**SHBG – Sex hormone binding globulin in Canis lupus**

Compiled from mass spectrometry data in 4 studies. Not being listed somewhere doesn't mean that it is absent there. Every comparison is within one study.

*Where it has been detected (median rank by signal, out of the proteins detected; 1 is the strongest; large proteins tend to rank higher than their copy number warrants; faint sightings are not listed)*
  blood plasma  no. 110 of 220 (1 study)
  cerebrospinal fluid  no. 350 of 1000 (1 study)

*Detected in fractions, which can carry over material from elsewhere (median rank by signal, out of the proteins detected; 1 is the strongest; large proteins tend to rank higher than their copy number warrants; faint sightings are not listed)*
  blood serum, depleted of abundant proteins  no. 100 of 370 (1 study)
  cerebrospinal fluid, SEC fraction 5  no. 210 of 1200 (1 study)
  cerebrospinal fluid, extracellular vesicles  no. 230 of 1300 (1 study)
  cerebrospinal fluid, depleted of abundant proteins  no. 230 of 1100 (1 study)
  cerebrospinal fluid, SEC fraction 4  no. 290 of 1100 (1 study)

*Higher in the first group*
  after splenectomy vs before splenectomy [albumin-depleted serum of dogs with precursor-targeted immune-mediated anemia]: 2.4x (n=4)

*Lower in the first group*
  uncomplicated babesiosis vs healthy [serum of domestic dogs]: 1.3x (n=18)
  complicated babesiosis vs healthy [serum of domestic dogs]: 1.4x (n=14)

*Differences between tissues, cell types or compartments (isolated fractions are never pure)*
  SEC fraction 3 (EV-enriched) vs intact CSF [pooled cerebrospinal fluid from dogs]: 2.1x higher (n=3)